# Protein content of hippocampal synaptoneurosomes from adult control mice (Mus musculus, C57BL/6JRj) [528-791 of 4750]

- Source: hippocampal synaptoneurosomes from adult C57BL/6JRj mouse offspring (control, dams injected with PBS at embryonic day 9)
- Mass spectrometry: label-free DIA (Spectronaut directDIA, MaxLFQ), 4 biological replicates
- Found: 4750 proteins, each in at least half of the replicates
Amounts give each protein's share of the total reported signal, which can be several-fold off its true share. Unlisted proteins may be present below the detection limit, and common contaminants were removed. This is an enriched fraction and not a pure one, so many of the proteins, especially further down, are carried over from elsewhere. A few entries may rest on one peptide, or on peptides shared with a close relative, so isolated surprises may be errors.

| gene | name | share (ppm) | known location |
| --- | --- | --- | --- |
| Ganab | Neutral alpha-glucosidase AB | 300 | endoplasmic reticulum and Golgi |
| Etfb | Electron transfer flavoprotein subunit beta | 300 | mitochondrion |
| Acad9 | Complex I assembly factor ACAD9, mitochondrial | 300 | mitochondrion |
| Rpl28 | Large ribosomal subunit protein eL28 | 300 | cytoplasm |
| Prdx6 | Peroxiredoxin-6 | 300 | cytoplasm and lysosome |
| L1cam | Neural cell adhesion molecule L1 | 300 | cell membrane and cell projection |
| Nipsnap2 | Protein NipSnap homolog 2 | 300 | mitochondrion and cytoplasm |
| Ndufa6 | NADH dehydrogenase [ubiquinone] 1 alpha subcomplex subunit 6 | 300 | mitochondrion |
| Slc6a3 | Sodium-dependent dopamine transporter | 300 | cell membrane and cell projection |
| Fam162a | Protein FAM162A | 300 | mitochondrion |
| Dnajc5 | DnaJ homolog subfamily C member 5 | 300 | cytoplasm and cytosol |
| Rps7 | Small ribosomal subunit protein eS7 | 300 | cytoplasm and cytoskeleton |
| Rpl23 | Large ribosomal subunit protein uL14 | 300 | cytoplasm |
| Lingo1 | Leucine-rich repeat and immunoglobulin-like domain-containing nogo receptor-interacting protein 1 | 300 | cell membrane |
| Rab18 | Ras-related protein Rab-18 | 290 | endoplasmic reticulum and Golgi |
| Mapt | Microtubule-associated protein tau | 290 | cytoplasm and cytosol |
| Kcnj10 | ATP-sensitive inward rectifier potassium channel 10 | 290 | membrane and basolateral cell membrane |
| Dnajb6 | DnaJ homolog subfamily B member 6 | 290 | cytoplasm and perinuclear region |
| Cct5 | T-complex protein 1 subunit epsilon | 290 | cytoplasm and cytoskeleton |
| Acot13 | Acyl-coenzyme A thioesterase 13 | 290 | cytoplasm and cytosol |
| Phactr1 | Phosphatase and actin regulator 1 | 290 | cytoplasm and synapse |
| Iqsec1 | IQ motif and SEC7 domain-containing protein 1 | 290 | cytoplasm and nucleus |
| Rpl3 | Large ribosomal subunit protein uL3 | 290 | nucleus and nucleolus |
| Ncl | Nucleolin | 290 | nucleus and nucleolus |
| Kcna1 | Potassium voltage-gated channel subfamily A member 1 | 290 | cell membrane and cell projection |
| Rab3a | Ras-related protein Rab-3A | 280 | cytoplasm and cytosol |
| Ap3b2 | AP-3 complex subunit beta-2 | 280 | cytoplasmic vesicle and clathrin-coated vesicle membrane |
| Pgam1 | Phosphoglycerate mutase 1 | 280 |  |
| Slc25a20 | Mitochondrial carnitine/acylcarnitine carrier protein | 280 | mitochondrion |
| Plxna4 | Plexin-A4 | 280 | cell membrane |
| Atl1 | Atlastin-1 | 280 | endoplasmic reticulum and Golgi |
| Stum | Protein stum homolog | 280 | membrane |
| Atp6v1d | V-type proton ATPase subunit D | 280 | membrane and cytoplasmic vesicle |
| Rpl26 | Large ribosomal subunit protein uL24 | 280 | cytoplasm |
| Rhot1 | Mitochondrial Rho GTPase 1 | 280 | mitochondrion |
| Pals2 | Protein PALS2 | 280 | membrane |
| Gabbr1 | Gamma-aminobutyric acid type B receptor subunit 1 | 280 | cell membrane and postsynaptic cell membrane |
| Mtdh | Protein LYRIC | 280 | endoplasmic reticulum and nucleus |
| Timm10 | Mitochondrial import inner membrane translocase subunit Tim10 | 280 | mitochondrion |
| Atp6v1g2 | V-type proton ATPase subunit G 2 | 280 | melanosome and cytoplasmic vesicle |
| Slc25a46 | Mitochondrial outer membrane protein SLC25A46 | 280 | mitochondrion |
| Cpe | Carboxypeptidase E | 280 | cytoplasmic vesicle and secretory vesicle |
| Slc8a1 | Sodium/calcium exchanger 1 | 270 | cell membrane |
| Rpl14 | Large ribosomal subunit protein eL14 | 270 | cytoplasm |
| Aqp4 | Aquaporin-4 | 270 | cell membrane and basolateral cell membrane |
| Scamp1 | Secretory carrier-associated membrane protein 1 | 270 | Golgi and recycling endosome membrane |
| Ran | GTP-binding nuclear protein Ran | 270 | nucleus and cytoplasm |
| Pgrmc1 | Membrane-associated progesterone receptor component 1 | 270 | microsome membrane and endoplasmic reticulum |
| Aldh6a1 | Methylmalonate-semialdehyde/malonate-semialdehyde dehydrogenase [acylating], mitochondrial | 270 | mitochondrion |
| Cap1 | Adenylyl cyclase-associated protein 1 | 270 | cell membrane |
| Hepacam | Hepatic and glial cell adhesion molecule | 270 | cytoplasm and cell membrane |
| Rpn1 | Dolichyl-diphosphooligosaccharide--protein glycosyltransferase subunit 1 | 270 | endoplasmic reticulum |
| Hsph1 | Heat shock protein 105 kDa | 270 | cytoplasm and nucleus |
| Micu3 | Calcium uptake protein 3, mitochondrial | 270 | mitochondrion |
| Dbi | Acyl-CoA-binding protein | 260 | endoplasmic reticulum and Golgi |
| Rpl31 | Large ribosomal subunit protein eL31 | 260 | cytoplasm |
| Nipsnap1 | Protein NipSnap homolog 1 | 260 | mitochondrion |
| Ctnna2 | Catenin alpha-2 | 260 | cell membrane and cytoplasm |
| Gabrb2 | Gamma-aminobutyric acid receptor subunit beta-2 | 260 | postsynaptic cell membrane and cell membrane |
| Nckap1 | Nck-associated protein 1 | 260 | cell membrane and cell projection |
| Snca | Alpha-synuclein | 260 | cytoplasm and membrane |
| Hacd3 | Very-long-chain (3R)-3-hydroxyacyl-CoA dehydratase 3 | 260 | endoplasmic reticulum |
| Uchl1 | Ubiquitin carboxyl-terminal hydrolase isozyme L1 | 260 | cytoplasm and endoplasmic reticulum |
| Ggt7 | Glutathione hydrolase 7 | 260 | membrane |
| Rims1 | Regulating synaptic membrane exocytosis protein 1 | 260 | cell membrane and synapse |
| Rps19 | Small ribosomal subunit protein eS19 | 260 | cytoplasm and nucleus |
| Rps28 | Small ribosomal subunit protein eS28 | 260 | cytoplasm and cytosol |
| Ndufs2 | NADH dehydrogenase [ubiquinone] iron-sulfur protein 2, mitochondrial | 260 | mitochondrion |
| Ddx3x | ATP-dependent RNA helicase DDX3X | 260 | cell membrane and nucleus |
| Gdap1l1 | Ganglioside-induced differentiation-associated protein 1-like 1 | 260 |  |
| Slc25a23 | Mitochondrial adenyl nucleotide antiporter SLC25A23 | 250 | mitochondrion |
| Stip1 | Stress-induced-phosphoprotein 1 | 250 | cytoplasm and nucleus |
| Shank2 | SH3 and multiple ankyrin repeat domains protein 2 | 250 | apical cell membrane and cytoplasm |
| Snd1 | Staphylococcal nuclease domain-containing protein 1 | 250 | cytoplasm and nucleus |
| Clasp2 | CLIP-associating protein 2 | 250 | cytoplasm and cytoskeleton |
| Dbn1 | Drebrin | 250 | cytoplasm and cell projection |
| Dnaja3 | DnaJ homolog subfamily A member 3, mitochondrial | 250 | mitochondrion and cytoplasm |
| Shank1 | SH3 and multiple ankyrin repeat domains protein 1 | 250 | cytoplasm and synapse |
| Ssr1 | Translocon-associated protein subunit alpha | 250 | endoplasmic reticulum |
| Eif4a2 | Eukaryotic initiation factor 4A-II | 250 |  |
| Rab1b | Ras-related protein Rab-1B | 250 | cytoplasm and membrane |
| Flot1 | Flotillin-1 | 250 | cell membrane and endosome |
| Rpl18a | Large ribosomal subunit protein eL20 | 250 | cytoplasm |
| Slc32a1 | Vesicular inhibitory amino acid transporter | 250 | cytoplasmic vesicle membrane and presynapse |
| Map4 | Microtubule-associated protein 4 | 250 | cytoplasm and cytoskeleton |
| Sccpdh | Saccharopine dehydrogenase-like oxidoreductase | 250 |  |
| Coro1c | Coronin-1C | 250 | cell membrane and cell projection |
| Mapre3 | Microtubule-associated protein RP/EB family member 3 | 250 | cytoplasm and cytoskeleton |
| Cnrip1 | CB1 cannabinoid receptor-interacting protein 1 | 250 |  |
| Lin7b | Protein lin-7 homolog B | 250 | cell membrane and basolateral cell membrane |
| Prnp | Major prion protein | 250 | cell membrane and Golgi |
| St13 | Hsc70-interacting protein | 240 | cytoplasm |
| Arhgap1 | Rho GTPase-activating protein 1 | 240 | cytoplasm |
| Dynlrb1 | Dynein light chain roadblock-type 1 | 240 | cytoplasm and cytoskeleton |
| Shank3 | SH3 and multiple ankyrin repeat domains protein 3 | 240 | cytoplasm and synapse |
| Phyhipl | Phytanoyl-CoA hydroxylase-interacting protein-like | 240 |  |
| Dbt | Lipoamide acyltransferase component of branched-chain alpha-keto acid dehydrogenase complex, mitochondrial | 240 | mitochondrion |
| Cdh2 | Cadherin-2 | 240 | cell membrane and sarcolemma |
| Ppp1cb | Serine/threonine-protein phosphatase PP1-beta catalytic subunit | 240 | cytoplasm and nucleus |
| Ube2v1 | Ubiquitin-conjugating enzyme E2 variant 1 | 240 | nucleus |
| Mapk3 | Mitogen-activated protein kinase 3 | 240 | cytoplasm and nucleus |
| Caprin1 | Caprin-1 | 240 | cytoplasm and cytoplasmic ribonucleoprotein granule |
| H2ac4/H2ac6/H2ac7/… | Histone H2A type 1-B | 240 | nucleus and chromosome |
| Rab33b | Ras-related protein Rab-33B | 240 | Golgi and preautophagosomal structure membrane |
| Agap2 | Arf-GAP with GTPase, ANK repeat and PH domain-containing protein 2 | 240 | cytoplasm and nucleus |
| Gnas | Guanine nucleotide-binding protein G(s) subunit alpha isoforms short | 240 | cell membrane |
| Atm | Serine-protein kinase ATM | 240 | nucleus and cytoplasmic vesicle |
| Stoml2 | Stomatin-like protein 2, mitochondrial | 240 | cell membrane and mitochondrion |
| Tspan2 | Tetraspanin-2 | 240 | membrane |
| Rhog | Rho-related GTP-binding protein RhoG | 240 | cell membrane |
| Ptpra | Receptor-type tyrosine-protein phosphatase alpha | 240 | cell membrane and cell junction |
| Dstn | Destrin | 240 |  |
| Hspa4 | Heat shock 70 kDa protein 4 | 240 | cytoplasm |
| Atp1b3 | Sodium/potassium-transporting ATPase subunit beta-3 | 240 | apical cell membrane and basolateral cell membrane |
| Plxna1 | Plexin-A1 | 240 | cell membrane |
| Chchd6 | MICOS complex subunit Mic25 | 240 | mitochondrion |
| Cyb5b | Cytochrome b5 type B | 240 | mitochondrion |
| Olfm1 | Noelin | 240 | secreted and synapse |
| Septin11 | Septin-11 | 240 | cytoplasm and cytoskeleton |
| Mns1 | Meiosis-specific nuclear structural protein 1 | 240 | nucleus and cytoplasm |
| Sptb | Spectrin beta chain, erythrocytic | 240 | cytoplasm and cytoskeleton |
| Dhrs1 | Dehydrogenase/reductase SDR family member 1 | 230 | endoplasmic reticulum |
| Hapln2 | Hyaluronan and proteoglycan link protein 2 | 230 | secreted and extracellular space |
| Decr1 | 2,4-dienoyl-CoA reductase [(3E)-enoyl-CoA-producing], mitochondrial | 230 | mitochondrion |
| Mtx1 | Metaxin-1 | 230 | mitochondrion |
| Dmxl2 | DmX-like protein 2 | 230 | cytoplasmic vesicle and secretory vesicle |
| Ndrg4 | Protein NDRG4 | 230 | cytoplasm and cytosol |
| Apoe | Apolipoprotein E | 230 | secreted and extracellular space |
| Adam11 | Disintegrin and metalloproteinase domain-containing protein 11 | 230 | presynaptic cell membrane and perikaryon |
| Etfa | Electron transfer flavoprotein subunit alpha, mitochondrial | 230 | mitochondrion |
| Atp11b | Phospholipid-transporting ATPase IF | 230 | recycling endosome membrane and early endosome |
| Sgip1 | SH3-containing GRB2-like protein 3-interacting protein 1 | 230 | membrane and clathrin-coated pit |
| Cct2 | T-complex protein 1 subunit beta | 230 | cytoplasm |
| Slc2a1 | Solute carrier family 2, facilitated glucose transporter member 1 | 230 | cell membrane and photoreceptor inner segment |
| Itpka | Inositol-trisphosphate 3-kinase A | 230 | cytoplasm and cytoskeleton |
| Myh10 | Myosin-10 | 230 | cell projection and lamellipodium |
| Ppib | Peptidyl-prolyl cis-trans isomerase B | 230 | endoplasmic reticulum and melanosome |
| Ncln | BOS complex subunit NCLN | 230 | endoplasmic reticulum |
| Bphl | Serine hydrolase BPHL | 230 | mitochondrion |
| Abhd16a | Phosphatidylserine lipase ABHD16A | 230 | membrane |
| Cyb5a | Cytochrome b5 | 230 | endoplasmic reticulum and microsome membrane |
| Syt7 | Synaptotagmin-7 | 230 | cell membrane and presynaptic cell membrane |
| Eef1g | Elongation factor 1-gamma | 230 |  |
| Pgrmc2 | Membrane-associated progesterone receptor component 2 | 230 | membrane and nucleus |
| Necap1 | Adaptin ear-binding coat-associated protein 1 | 230 | cytoplasmic vesicle and clathrin-coated vesicle membrane |
| Rpl27 | Large ribosomal subunit protein eL27 | 220 | cytoplasm and cytosol |
| Rps5 | Small ribosomal subunit protein uS7 | 220 | cytoplasm and nucleus |
| Gria1 | Glutamate receptor 1 | 220 | cell membrane and endoplasmic reticulum |
| Echs1 | Enoyl-CoA hydratase, mitochondrial | 220 | mitochondrion |
| Pcbp1 | Poly(rC)-binding protein 1 | 220 | nucleus and cytoplasm |
| Ykt6 | Synaptobrevin homolog YKT6 | 220 | cytoplasm and cytosol |
| Rab23 | Ras-related protein Rab-23 | 220 | cell membrane and cytoplasm |
| Map1lc3a | Microtubule-associated protein 1 light chain 3 alpha | 220 | endomembrane system and cytoplasmic vesicle |
| Slc6a17 | Sodium-dependent neutral amino acid transporter SLC6A17 | 220 | cytoplasmic vesicle and secretory vesicle |
| Dynll1 | Dynein light chain 1, cytoplasmic | 220 | cytoplasm and cytoskeleton |
| Hint2 | Adenosine 5'-monophosphoramidase HINT2 | 220 | mitochondrion |
| Trap1 | Heat shock protein 75 kDa, mitochondrial | 220 | mitochondrion |
| Scp2 | Sterol carrier protein 2 | 220 | cytoplasm and peroxisome |
| Rpl17 | Large ribosomal subunit protein uL22 | 220 | cytoplasm |
| Vps26b | Vacuolar protein sorting-associated protein 26B | 220 | cytoplasm and membrane |
| Aplp2 | Amyloid beta precursor like protein 2 | 220 | cell membrane and nucleus |
| Rplp2 | Large ribosomal subunit protein P2 | 220 |  |
| Actn1 | Alpha-actinin-1 | 220 | cytoplasm and cytoskeleton |
| Plppr4 | Phospholipid phosphatase-related protein type 4 | 220 | postsynaptic density membrane |
| Cpne6 | Copine-6 | 220 | cytoplasm and cell membrane |
| H1-4 | Histone H1.4 | 220 | nucleus and chromosome |
| Ctnnd2 | Catenin delta-2 | 220 | nucleus and cell junction |
| Myo18a | Unconventional myosin-XVIIIa | 220 | Golgi and cytoplasm |
| Jam3 | Junctional adhesion molecule C | 220 | cell membrane and cell junction |
| Rps23 | Small ribosomal subunit protein uS12 | 220 | cytoplasm and cytosol |
| Mecr | Enoyl-[acyl-carrier-protein] reductase, mitochondrial | 220 | mitochondrion |
| Hint1 | Adenosine 5'-monophosphoramidase HINT1 | 220 | cytoplasm and nucleus |
| Eef1d | Elongation factor 1-delta | 210 | nucleus |
| Slc38a3 | Sodium-coupled neutral amino acid transporter 3 | 210 | cell membrane and basolateral cell membrane |
| Adgrl1 | Adhesion G protein-coupled receptor L1 | 210 | cell membrane and cell projection |
| Vps35 | Vacuolar protein sorting-associated protein 35 | 210 | cytoplasm and membrane |
| C1qc | Complement C1q subcomponent subunit C | 210 | secreted and cell surface |
| Pabpc1 | Polyadenylate-binding protein 1 | 210 | cytoplasm and stress granule |
| Ivd | Isovaleryl-CoA dehydrogenase, mitochondrial | 210 | mitochondrion |
| Ctsd | Cathepsin D | 210 | lysosome and melanosome |
| Sod2 | Superoxide dismutase [Mn], mitochondrial | 210 | mitochondrion |
| Ndrg2 | Protein NDRG2 | 210 | cytoplasm and perinuclear region |
| Pclo | Protein piccolo | 210 | presynaptic active zone |
| Ank3 | Ankyrin-3 | 210 | cytoplasm and cytoskeleton |
| Grin2b | Glutamate receptor ionotropic, NMDA 2B | 210 | cell membrane and postsynaptic cell membrane |
| Slc27a4 | Long-chain fatty acid transport protein 4 | 210 | endoplasmic reticulum |
| Tmem126a | Transmembrane protein 126A | 210 | mitochondrion |
| Dlgap1 | Disks large-associated protein 1 | 210 | cell membrane and postsynaptic density |
| Mras | Ras-related protein M-Ras | 210 | cell membrane |
| Sbf1 | Myotubularin-related protein 5 | 210 | cytoplasm and perinuclear region |
| Cdh13 | Cadherin-13 | 210 | cell membrane and cytoplasm |
| Otub1 | Ubiquitin thioesterase OTUB1 | 210 | cytoplasm |
| Oxr1 | Oxidation resistance protein 1 | 210 | mitochondrion and nucleus |
| Mtcl3 | Microtubule cross-linking factor 3 | 210 | membrane |
| Slc25a42 | Mitochondrial coenzyme A transporter SLC25A42 | 210 | mitochondrion |
| Dnajc6 | Auxilin | 210 | cytoplasmic vesicle and clathrin-coated vesicle |
| Ptprs | Receptor-type tyrosine-protein phosphatase S | 210 | cell membrane and cell projection |
| Gpr158 | Metabotropic glycine receptor | 210 | cell membrane and postsynaptic cell membrane |
| Cntnap2 | Contactin-associated protein-like 2 | 210 | membrane and cell projection |
| Ndufab1 | Acyl carrier protein, mitochondrial | 210 | mitochondrion |
| Git1 | ARF GTPase-activating protein GIT1 | 210 | cytoplasm and presynapse |
| Lancl2 | LanC-like protein 2 | 210 | nucleus and cytoplasm |
| Ildr2 | Immunoglobulin-like domain-containing receptor 2 | 210 | endoplasmic reticulum and cell junction |
| Pgam5 | Serine/threonine-protein phosphatase PGAM5, mitochondrial | 210 | mitochondrion |
| Lrpprc | Leucine-rich PPR motif-containing protein, mitochondrial | 210 | mitochondrion and nucleus |
| Rps2 | Small ribosomal subunit protein uS5 | 200 | cytoplasm and nucleus |
| Pnpla8 | Calcium-independent phospholipase A2-gamma | 200 | endoplasmic reticulum and mitochondrion |
| Abi2 | Abl interactor 2 | 200 | cell projection and lamellipodium |
| Actr2 | Actin-related protein 2 | 200 | cytoplasm and cytoskeleton |
| Vim | Vimentin | 200 | cytoplasm and cytoskeleton |
| Cmc1 | COX assembly mitochondrial protein homolog | 200 | mitochondrion |
| Ddah1 | N(G),N(G)-dimethylarginine dimethylaminohydrolase 1 | 200 |  |
| Purb | Transcriptional regulator protein Pur-beta | 200 | nucleus |
| Psd3 | PH and SEC7 domain-containing protein 3 | 200 | cell membrane and cell projection |
| Itpr1 | Inositol 1,4,5-trisphosphate-gated calcium channel ITPR1 | 200 | endoplasmic reticulum and cytoplasmic vesicle |
| Synj1 | Synaptojanin-1 | 200 | cytoplasm and perinuclear region |
| Hspa4l | Heat shock 70 kDa protein 4L | 200 | cytoplasm and nucleus |
| Epha4 | Ephrin type-A receptor 4 | 200 | cell membrane and cell projection |
| Timm13 | Mitochondrial import inner membrane translocase subunit Tim13 | 200 | mitochondrion |
| Rps13 | Small ribosomal subunit protein uS15 | 200 | cytoplasm and nucleus |
| Septin9 | Septin-9 | 200 | cytoplasm and cytoskeleton |
| Rps26 | Small ribosomal subunit protein eS26 | 200 | cytoplasm and cytosol |
| Atad1 | Outer mitochondrial transmembrane helix translocase | 200 | mitochondrion and peroxisome |
| Ddost | Dolichyl-diphosphooligosaccharide--protein glycosyltransferase 48 kDa subunit | 200 | endoplasmic reticulum |
| Capza1 | F-actin-capping protein subunit alpha-1 | 200 | cytoplasm and cytoskeleton |
| Pacs1 | Phosphofurin acidic cluster sorting protein 1 | 200 | Golgi |
| Them6 | Protein THEM6 | 200 | secreted |
| Adamts10 | A disintegrin and metalloproteinase with thrombospondin motifs 10 | 200 | secreted and extracellular space |
| Timm44 | Mitochondrial import inner membrane translocase subunit TIM44 | 200 | mitochondrion |
| Kcnab2 | Voltage-gated potassium channel subunit beta-2 | 200 | cytoplasm and membrane |
| Cntn2 | Contactin-2 | 200 | cell membrane |
| Usp5 | Ubiquitin carboxyl-terminal hydrolase 5 | 200 | cytoplasm and stress granule |
| Dync1li1 | Cytoplasmic dynein 1 light intermediate chain 1 | 190 | cytoplasm and chromosome |
| Ndufs7 | NADH dehydrogenase [ubiquinone] iron-sulfur protein 7, mitochondrial | 190 | mitochondrion |
| Erc2 | ERC protein 2 | 190 | cytoplasm and synapse |
| Rpl5 | Large ribosomal subunit protein uL18 | 190 | cytoplasm and nucleus |
| Ociad1 | OCIA domain-containing protein 1 | 190 | endosome |
| Stx12 | Syntaxin-12 | 190 | endosome membrane and Golgi |
| Rpl34 | Large ribosomal subunit protein eL34 | 190 | cytoplasm and cytosol |
| Eif4g1 | Eukaryotic translation initiation factor 4 gamma 1 | 190 | cytoplasm and nucleus |
| Negr1 | Neuronal growth regulator 1 | 190 | cell membrane |
| Vgf | Neurosecretory protein VGF | 190 | secreted and cytoplasmic vesicle |
| Rpl13a | Large ribosomal subunit protein uL13 | 190 | cytoplasm |
| Synpo | Synaptopodin | 190 | cytoplasm and cytoskeleton |
| Cfl2 | Cofilin-2 | 190 | nucleus and cytoplasm |
| Rpl4 | Large ribosomal subunit protein uL4 | 190 | cytoplasm |
| Akap5 | A-kinase anchor protein 5 | 190 | postsynaptic recycling endosome membrane and cell projection |
| Rps21 | Small ribosomal subunit protein eS21 | 190 | cytoplasm and cytosol |
| Gng4 | Guanine nucleotide-binding protein G(I)/G(S)/G(O) subunit gamma-4 | 190 | cell membrane |
| Camk2g | Calcium/calmodulin-dependent protein kinase type II subunit gamma | 190 | sarcoplasmic reticulum membrane |
| Caskin1 | Caskin-1 | 190 | cytoplasm |
| Psmb5 | Proteasome subunit beta type-5 | 190 | cytoplasm and nucleus |
| Fscn1 | Fascin | 190 | cytoplasm and cytosol |
| H4c1 | Histone H4 | 190 | nucleus and chromosome |
| Sfpq | Splicing factor, proline- and glutamine-rich | 190 | nucleus and cytoplasm |
| Aak1 | AP2-associated protein kinase 1 | 190 | cell membrane and membrane |
| Rps27l | Small ribosomal subunit protein eS27-like | 190 |  |
| Slc30a9 | Proton-coupled zinc antiporter SLC30A9, mitochondrial | 190 | mitochondrion and nucleus |
| Sh3glb2 | Endophilin-B2 | 190 | cytoplasm |
| Tollip | Toll-interacting protein | 190 | cytoplasm and endosome |
| Anxa5 | Annexin A5 | 190 |  |
| Lrrtm1 | Leucine-rich repeat transmembrane neuronal protein 1 | 190 | cell membrane and postsynaptic cell membrane |
| Ptrh2 | Peptidyl-tRNA hydrolase 2, mitochondrial | 190 | mitochondrion |
| Tmx2 | Thioredoxin-related transmembrane protein 2 | 190 | endoplasmic reticulum and mitochondrion |